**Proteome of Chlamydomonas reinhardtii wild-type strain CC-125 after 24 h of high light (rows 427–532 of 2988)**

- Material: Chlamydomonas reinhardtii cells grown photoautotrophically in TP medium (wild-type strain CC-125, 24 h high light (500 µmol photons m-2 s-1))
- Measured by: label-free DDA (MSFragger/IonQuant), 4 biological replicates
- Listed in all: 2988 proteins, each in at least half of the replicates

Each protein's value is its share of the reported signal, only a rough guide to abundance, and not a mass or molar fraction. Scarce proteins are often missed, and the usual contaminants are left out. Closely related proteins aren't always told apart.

| rank | symbol | name | share (ppm) | found in |
| --- | --- | --- | --- | --- |
| 427 | HNR1 | Heterogeneous nuclear ribonucleoprotein___(1 of 1) K12898 - heterogeneous nuclear ribonucleoprotein F/H (HNRNPF_H) | 410 | 4/4 |
| 428 | CPN60C | Chaperonin 60C___(1 of 1) PTHR11353//PTHR11353:SF80 - CHAPERONIN // SUBFAMILY NOT NAMED | 410 | 4/4 |
| 429 | PYK1 | Pyruvate kinase___(1 of 1) PTHR11817//PTHR11817:SF5 - PYRUVATE KINASE // PYRUVATE KINASE-RELATED | 410 | 4/4 |
| 430 | CPN23 | Chaperonin 23___(1 of 2) PTHR10772//PTHR10772:SF0 - 10 KDA HEAT SHOCK PROTEIN // 20 KDA CHAPERONIN, CHLOROPLASTIC | 410 | 4/4 |
| 431 | IDH2 | Isocitrate dehydrogenase, NAD-dependent___(1 of 2) 1.1.1.41 | 410 | 4/4 |
| 432 | HEL47 | DEAD box ATP-dependent RNA helicase___(1 of 1) PTHR24031:SF235 - DEAD-BOX ATP-DEPENDENT RNA HELICASE 37-RELATED | 410 | 4/4 |
| 433 | CEP1 | Cysteine endopeptidase___(1 of 1) K16292 - KDEL-tailed cysteine endopeptidase | 400 | 4/4 |
| 434 | CHLRE_01g054500v5 | (1 of 1) 1.6.1.2 - NAD(P)(+) transhydrogenase (Re/Si-specific) / Transhydrogenase | 400 | 4/4 |
| 435 | UBC11 | E2 Ubiquitin conjugating enzyme___(1 of 1) K10580 - ubiquitin-conjugating enzyme E2 N (UBE2N, BLU, UBC13) | 400 | 4/4 |
| 436 | LCI19 | Gamma hydroxybutyrate dehydrogenase___(1 of 2) 1.1.1.26 - Glyoxylate reductase / NADH-dependent glyoxylate reductase | 400 | 4/4 |
| 437 | RHM1 |  | 400 | 4/4 |
| 438 | TSG1 | Glycyl-tRNA synthetase___(1 of 1) K01880 - glycyl-tRNA synthetase (GARS, glyS1) | 400 | 4/4 |
| 439 | FKB16-2 | Peptidyl-prolyl cis-trans isomerase, FKBP-type___(1 of 1) PTHR10516:SF281 - 12 KDA FK506-BINDING PROTEIN | 400 | 4/4 |
| 440 | PRPS15 | Chloroplast ribosomal protein S15___(1 of 2) PTHR23321 - RIBOSOMAL PROTEIN S15, BACTERIAL AND ORGANELLAR | 400 | 4/4 |
| 441 | CHLRE_02g098250v5 | Pyridoxamine 5'-phosphate oxidase-like protein___(1 of 1) PTHR13343//PTHR13343:SF4 - CREG1 PROTEIN // SUBFAMILY NOT NAMED | 400 | 4/4 |
| 442 | HPR1 | Hydroxypyruvate reductase___(1 of 1) 1.1.1.29 - Glycerate dehydrogenase / Hydroxypyruvate reductase | 400 | 4/4 |
| 443 | PORA | Protochlorophyllide reductase, chloroplastic | 400 | 4/4 |
| 444 | CHLRE_13g573250v5 | (1 of 7) 2.8.1.1 - Thiosulfate sulfurtransferase / Thiosulfate thiotransferase | 390 | 4/4 |
| 445 | CTH1 |  | 390 | 4/4 |
| 446 | CHLRE_06g296100v5 | (1 of 1) 3.6.1.29 - Bis(5'-adenosyl)-triphosphatase / Dinucleosidetriphosphatase | 390 | 4/4 |
| 447 | ASN1 | Asparagine synthase___(1 of 1) K01953 - asparagine synthase (glutamine-hydrolysing) (asnB, ASNS) | 390 | 4/4 |
| 448 | CHLRE_10g439850v5 | (1 of 1) PTHR10766//PTHR10766:SF37 - TRANSMEMBRANE 9 SUPERFAMILY PROTEIN // ENDOMEMBRANE PROTEIN 70 FAMILY PROTEIN | 390 | 4/4 |
| 449 | TEF10a | Uncharacterized protein | 390 | 4/4 |
| 450 | CHLRE_13g566000v5 | Putative monofunctional formate-tetrahydrofolate ligase___(1 of 1) 6.3.4.3 - Formate--tetrahydrofolate ligase / Tetrahydrofolic formylase | 390 | 4/4 |
| 451 | CPN10 | Chaperonin 10___(1 of 4) K04078 - chaperonin GroES (groES, HSPE1) | 390 | 4/4 |
| 452 | PURA | Adenylosuccinate synthetase, chloroplastic | 390 | 4/4 |
| 453 | CHLRE_10g456050v5 | AGG3 Paralog___(1 of 4) K03809 - NAD(P)H dehydrogenase (quinone) (wrbA) | 390 | 4/4 |
| 454 | MDY3 | NAD-dependent malate dehydrogenase___(1 of 1) K00025 - malate dehydrogenase (MDH1) | 390 | 4/4 |
| 455 | FAP224 | Flagellar Associated Protein 224___(1 of 1) PTHR14208 - BASIC LEUCINE ZIPPER AND W2 DOMAIN-CONTAINING PROTEIN | 380 | 4/4 |
| 456 | UXS1 | UDP-glucuronic acid decarboxylase for UDP-Xylose synthesis___(1 of 1) 4.1.1.35 - UDP-glucuronate decarboxylase / UDP-glucuronic acid decarboxylase | 380 | 4/4 |
| 457 | CHLRE_01g000350v5 | possible oxidoreductase___(1 of 1) 1.14.13.12 - Benzoate 4-monooxygenase / p-hydroxybenzoate hydroxylase | 380 | 4/4 |
| 458 | CHLRE_01g055408v5 | (1 of 3) K01895 - acetyl-CoA synthetase (ACSS, acs) | 380 | 4/4 |
| 459 | TSA1 | Alanyl-tRNA-synthetase___(1 of 1) PTHR11777//PTHR11777:SF18 - ALANYL-TRNA SYNTHETASE // ALANINE--TRNA LIGASE, CYTOPLASMIC | 380 | 4/4 |
| 460 | CGS1 | Cystathionine gamma-synthase___(1 of 1) 2.5.1.48 - Cystathionine gamma-synthase / O-succinylhomoserine synthetase | 380 | 4/4 |
| 461 | CHLRE_14g631900v5 | Similar to Putative Serine Protease___(1 of 1) K14648 - poly(U)-specific endoribonuclease (ENDOU, PP11) | 370 | 4/4 |
| 462 | RIP1 |  | 370 | 4/4 |
| 463 | FAP40 | Hydroxyproline-rich Flagellar Associated Protein 40___(1 of 5) PTHR16631:SF9 - GLUCAN 1,3-BETA-GLUCOSIDASE | 370 | 4/4 |
| 464 | CHLRE_03g146447v5 | (1 of 1) PTHR23244//PTHR23244:SF253 - KELCH REPEAT DOMAIN // SUBFAMILY NOT NAMED | 370 | 4/4 |
| 465 | QCR9 | Ubiquinol:cytochrome c oxidoreductase 7 kDa subunit___(1 of 1) K00419 - ubiquinol-cytochrome c reductase subunit 9 (QCR9, UCRC) | 370 | 4/4 |
| 466 | CHLRE_09g388726v5 | (1 of 1) 3.1.3.32 - Polynucleotide 3'-phosphatase / 2'(3')-polynucleotidase | 370 | 4/4 |
| 467 | CHLRE_09g388467v5 | Similar to GDP dissociation inhibitor GDI1___(1 of 1) K17255 - Rab GDP dissociation inhibitor (GDI1_2) | 370 | 4/4 |
| 468 | CHLRE_06g278195v5 | unknown protein// | 370 | 4/4 |
| 469 | RPL31 | Cytosolic 80S ribosomal protein L31___(1 of 1) K02910 - large subunit ribosomal protein L31e (RP-L31e, RPL31) | 370 | 4/4 |
| 470 | TRX14 | EF-Hand domain-containing thioredoxin___(1 of 1) PTHR10891//PTHR10891:SF569 - EF-HAND CALCIUM-BINDING DOMAIN CONTAINING PROTEIN // SUBFAMILY NOT NAMED | 370 | 4/4 |
| 471 | SBD1 | Selenium binding protein___(1 of 1) PTHR23300//PTHR23300:SF0 - SELENIUM-BINDING PROTEIN // SELENIUM-BINDING PROTEIN 1 | 360 | 4/4 |
| 472 | MSD2 | Mn superoxide dismutase___(1 of 1) PTHR11404//PTHR11404:SF6 - SUPEROXIDE DISMUTASE 2 // SUPEROXIDE DISMUTASE | 360 | 4/4 |
| 473 | APX1 | ascorbate peroxidase___(1 of 1) PTHR31356//PTHR31356:SF1 - FAMILY NOT NAMED // L-ASCORBATE PEROXIDASE S, CHLOROPLASTIC/MITOCHONDRIAL-RELATED | 360 | 4/4 |
| 474 | AOF3 | Flavin-containing amine oxidase___(1 of 2) 5.4.99.9 - UDP-galactopyranose mutase | 360 | 4/4 |
| 475 | GCSH | Glycine cleavage system H protein, mitochondrial___(1 of 1) K02437 - glycine cleavage system H protein (gcvH, GCSH) | 360 | 4/4 |
| 476 | Cre02.g073550.t1.2 | Nucleosome assembly protein___(1 of 1) PTHR11875//PTHR11875:SF7 - TESTIS-SPECIFIC Y-ENCODED PROTEIN // AT14585P-RELATED | 360 | 4/4 |
| 477 | CHLRE_17g715500v5 | (1 of 1) PTHR10681//PTHR10681:SF91 - THIOREDOXIN PEROXIDASE // SUBFAMILY NOT NAMED | 360 | 4/4 |
| 478 | CHLRE_12g490350v5 | 4-hydroxy-3-methylbut-2-en-1-yl diphosphate synthase (ferredoxin), chloroplastic | 350 | 4/4 |
| 479 | PREP1 | Presequence protease___(1 of 1) PTHR11851:SF68 - PRESEQUENCE PROTEASE 1, CHLOROPLASTIC/MITOCHONDRIAL-RELATED | 350 | 4/4 |
| 480 | PGM1 | Phosphoglycerate mutase, 2,3-bisphosphoglycerate-independent___(1 of 1) K15633 - 2,3-bisphosphoglycerate-independent phosphoglycerate mutase (gpmI) | 350 | 4/4 |
| 481 | SIR4 | Ferredoxin-sulfite reductase___(1 of 2) 1.8.7.1 - Assimilatory sulfite reductase (ferredoxin) / Sulfite reductase (ferredoxin) | 350 | 4/4 |
| 482 | PYC1 | Pyruvate carboxylase___(1 of 1) 6.4.1.1 - Pyruvate carboxylase / Pyruvic carboxylase | 350 | 4/4 |
| 483 | CHLRE_03g208000v5 | (1 of 1) KOG3416 - Predicted nucleic acid binding protein | 350 | 4/4 |
| 484 | CHLRE_02g084000v5 | unknown protein// | 350 | 4/4 |
| 485 | SHMT3 | Serine hydroxymethyltransferase___(1 of 3) 2.1.2.1 - Glycine hydroxymethyltransferase / Threonine aldolase | 350 | 4/4 |
| 486 | HSP90B | Heat shock protein 90B___(1 of 1) PTHR11528:SF45 - ENDOPLASMIN HOMOLOG | 350 | 4/4 |
| 487 | BCA2 | Branched-chain amino acid aminotransferase___(1 of 1) PTHR11825:SF46 - BRANCHED-CHAIN-AMINO-ACID AMINOTRANSFERASE 3, CHLOROPLASTIC | 350 | 4/4 |
| 488 | IDS1 | 4-hydroxy-3-methylbut-2-enyl diphosphate reductase___(1 of 1) 1.17.1.2 - 4-hydroxy-3-methylbut-2-enyl diphosphate reductase / HMBPP reductase | 350 | 4/4 |
| 489 | CHLRE_12g551800v5 | (1 of 25) PF00293 - NUDIX domain (NUDIX) | 350 | 4/4 |
| 490 | FAP124 | Flagellar Associated Protein 124___(1 of 1) K03178 - ubiquitin-activating enzyme E1 (UBE1, UBA1) | 340 | 4/4 |
| 491 | CHLRE_01g050550v5 | (1 of 1) PF09360 - Iron-binding zinc finger CDGSH type (zf-CDGSH) | 340 | 3/4 |
| 492 | TBA1 | Translation factor for chloroplast psbA mRNA___(1 of 1) K00207 - dihydropyrimidine dehydrogenase (NADP+) (DPYD) | 340 | 4/4 |
| 493 | CHLRE_02g142206v5 | unknown protein// | 340 | 4/4 |
| 494 | AST3 | Aspartate aminotransferase___(1 of 1) K00811 - aspartate aminotransferase, chloroplastic (ASP5) | 340 | 4/4 |
| 495 | EIF2G | eIF2 gamma subunit___(1 of 1) K03242 - translation initiation factor 2 subunit 3 (EIF2S3) | 340 | 4/4 |
| 496 | CHLD | Magnesium chelatase subunit D, chloroplast precursor___(1 of 1) K03404 - magnesium chelatase subunit D (chlD, bchD) | 330 | 4/4 |
| 497 | PRPS13 | Chloroplast ribosomal protein S13___(1 of 1) K02952 - small subunit ribosomal protein S13 (RP-S13, rpsM) | 330 | 4/4 |
| 498 | UGE | UDP-D-glucose/UDP-D-galactose 4-epimerase 5___(1 of 1) 5.1.3.2 - UDP-glucose 4-epimerase / Uridine diphospho-galactose-4-epimerase | 330 | 4/4 |
| 499 | CHLRE_04g215850v5 | Importin subunit alpha | 330 | 4/4 |
| 500 | DPD1 | Diaminopimelate decarboxylase___(1 of 1) K01586 - diaminopimelate decarboxylase (lysA) | 330 | 4/4 |
| 501 | PYK5 | Pyruvate kinase___(1 of 3) PTHR11817:SF4 - PYRUVATE KINASE | 330 | 4/4 |
| 502 | TSN1 | Aspartyl-tRNA synthetase___(1 of 1) 6.1.1.22 - Asparagine--tRNA ligase / Asparaginyl-tRNA synthetase | 330 | 4/4 |
| 503 | ALB3.2 | Inner membrane ALBINO3-like protein 2, chloroplastic | 330 | 4/4 |
| 504 | LEU2 | Isopropylmalate synthase___(1 of 1) 2.3.3.13 - 2-isopropylmalate synthase / Isopropylmalate synthetase | 330 | 4/4 |
| 505 | CHLRE_01g054850v5 | unknown protein// | 330 | 4/4 |
| 506 | ATP5 | Mitochondrial ATP synthase subunit 5, OSCP subunit___(1 of 1) K02137 - F-type H+-transporting ATPase subunit O (ATPeF0O, ATP5O, ATP5) | 330 | 4/4 |
| 507 | IPP1 | Inositol-phosphate phosphatase___(1 of 2) K01092 - myo-inositol-1(or 4)-monophosphatase (E3.1.3.25, IMPA, suhB) | 330 | 4/4 |
| 508 | OHP2 | low CO2 and stress-induced one-helix protein | 320 | 4/4 |
| 509 | UCP1 | mitochondrial uncoupling protein___(1 of 1) PTHR24089//PTHR24089:SF200 - FAMILY NOT NAMED // MITOCHONDRIAL UNCOUPLING PROTEIN 1 | 320 | 4/4 |
| 510 | MDAR1 | monodehydroascorbate reductase___(1 of 1) K08232 - monodehydroascorbate reductase (NADH) (E1.6.5.4) | 320 | 4/4 |
| 511 | CHLM |  | 320 | 4/4 |
| 512 | CHLRE_16g672750v5 | (1 of 2) K14944 - RNA-binding protein Nova (NOVA) | 320 | 4/4 |
| 513 | CHC1 | Clathrin Heavy Chain___(1 of 1) K04646 - clathrin heavy chain (CLTC) | 320 | 4/4 |
| 514 | CLPP5 |  | 320 | 4/4 |
| 515 | LCID | Low-CO2 inducible protein D | 320 | 4/4 |
| 516 | SEC61B | SEC61-beta subunit of ER-translocon___(1 of 1) K09481 - protein transport protein SEC61 subunit beta (SEC61B, SBH2) | 320 | 4/4 |
| 517 | RPS21 | Cytosolic 80S ribosomal protein S21___(1 of 1) K02971 - small subunit ribosomal protein S21e (RP-S21e, RPS21) | 320 | 4/4 |
| 518 | CPLD31 | Conserved in the Plant Lineage and Diatoms___(1 of 2) PTHR35514:SF1 - THYLAKOID LUMENAL 15.0 KDA PROTEIN 2, CHLOROPLASTIC | 320 | 4/4 |
| 519 | CPLD59 | thylakoid lumenal 17.4 kDa protein___(1 of 2) PTHR14136:SF11 - THYLAKOID LUMENAL 17.4 KDA PROTEIN, CHLOROPLASTIC | 310 | 4/4 |
| 520 | CHLRE_07g343700v5 | dihydrolipoyllysine-residue succinyltransferase | 310 | 4/4 |
| 521 | CHLRE_06g273000v5 | Protein Kinase C Binding Protein___(1 of 1) K02503 - histidine triad (HIT) family protein (HINT1, hinT, hit) | 310 | 4/4 |
| 522 | CHLRE_17g729150v5 | (1 of 90) PF00076 - RNA recognition motif. (a.k.a. RRM, RBD, or RNP domain) (RRM_1) | 310 | 4/4 |
| 523 | TRXx | Thioredoxin x, chloroplastic___(1 of 1) PTHR10438//PTHR10438:SF270 - THIOREDOXIN // THIOREDOXIN X, CHLOROPLASTIC | 310 | 4/4 |
| 524 | CHLRE_01g005050v5 | (1 of 4) K06816 - golgi apparatus protein 1 (GLG1, ESL1) | 310 | 4/4 |
| 525 | CHLRE_17g705000v5 | Uncharacterized protein | 310 | 4/4 |
| 526 | HMOX1 | Heme oxygenase___(1 of 1) PTHR35703:SF2 - HEME OXYGENASE 4, CHLOROPLASTIC | 310 | 4/4 |
| 527 | FAP137 | Hydroxyproline-rich Flagellar Associated Protein137___(1 of 5) PTHR16631:SF9 - GLUCAN 1,3-BETA-GLUCOSIDASE | 310 | 4/4 |
| 528 | CHLRE_16g679800v5 | (1 of 2) PTHR17630//PTHR17630:SF43 - DIENELACTONE HYDROLASE // SUBFAMILY NOT NAMED | 310 | 4/4 |
| 529 | CHLRE_07g316000v5 | Similar to Nuclear Transport Factor 2___(1 of 1) PTHR12612 - NUCLEAR TRANSPORT FACTOR 2 | 310 | 4/4 |
| 530 | CHLRE_08g364800v5 | (1 of 1) 6.3.5.3 - Phosphoribosylformylglycinamidine synthase / Phosphoribosylformylglycinamidine synthetase | 300 | 4/4 |
| 531 | CHLRE_07g344550v5 | (1 of 3) 1.1.1.95 - Phosphoglycerate dehydrogenase / Phosphoglyceric acid dehydrogenase | 300 | 4/4 |
| 532 | PHB2 | Prohibitin___(1 of 1) K17080 - prohibitin 1 (PHB1) | 300 | 4/4 |